Arabidopsis thaliana BAHD1, BAHD acyltransferase At5g47980 [Q9FI40]

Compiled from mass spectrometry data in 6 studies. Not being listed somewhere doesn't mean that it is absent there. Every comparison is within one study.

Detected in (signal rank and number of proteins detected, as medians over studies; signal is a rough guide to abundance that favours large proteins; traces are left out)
- root — rank 1700 of 5700 (4 studies, 710 to 2300)

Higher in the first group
- lon1-1 mutant vs wild type Col-0, in 8-day-old dark-grown seedlings of Arabidopsis thaliana: 3.3× (n=3)
- nitrogen starvation vs control with nitrogen, in Arabidopsis thaliana Col-0 plants: 7.3× (n=4)
- nitrogen starvation vs control with nitrogen, in atg5 knockout, in Arabidopsis thaliana plants: 3.6× (n=4)
- nitrogen starvation vs control with nitrogen, in atg7 knockout, in Arabidopsis thaliana plants: 3.1× (n=4)
- nitrogen starvation vs control with nitrogen, in atg8 nine-gene mutant, in Arabidopsis thaliana plants: 2.6× (n=4)

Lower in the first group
- 10 mM KNO3 vs 1 mM KNO3, in nlp7 mutant, in roots of 11-day-old Arabidopsis thaliana seedlings: 2.1× (n=4)
- proUBQ10::sfGFP-MfnG (OMY-producing) vs wild type, in roots of 14-day-old Arabidopsis thaliana seedlings grown on MS Gelzan plates: 2.1× (n=3)
- carbon starvation vs control with carbon, in atg8 nine-gene mutant, in Arabidopsis thaliana plants: 1.6× (n=4)